## mdcC, Malonate decarboxylase acyl carrier protein, Pseudomonas aeruginosa

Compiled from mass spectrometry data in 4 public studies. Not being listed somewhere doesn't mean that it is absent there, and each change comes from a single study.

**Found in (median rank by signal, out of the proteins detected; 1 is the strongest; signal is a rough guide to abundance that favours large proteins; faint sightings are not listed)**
  cultured cells; rank 2300 of 4000 (2 studies, 2100 to 2500)

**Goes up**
  24 h carbon starvation (after nitrogen starvation) vs 48 h nitrogen starvation [Pseudomonas aeruginosa UCBPP-PA14 cells in MOPS minimal medium]: 6.2-fold (n=4)

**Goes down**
  nutrient-replete growth vs 48 h nitrogen starvation [Pseudomonas aeruginosa UCBPP-PA14 cells in MOPS minimal medium]: 10-fold (n=4)
  3 h vs 1 h of growth [Pseudomonas aeruginosa PA14 liquid cultures]: 2.7-fold (n=4)
  6 h vs 1 h of growth [Pseudomonas aeruginosa PA14 liquid cultures]: 2.9-fold (n=4)
  10 h vs 1 h of growth [Pseudomonas aeruginosa PA14 liquid cultures]: 3.8-fold (n=4)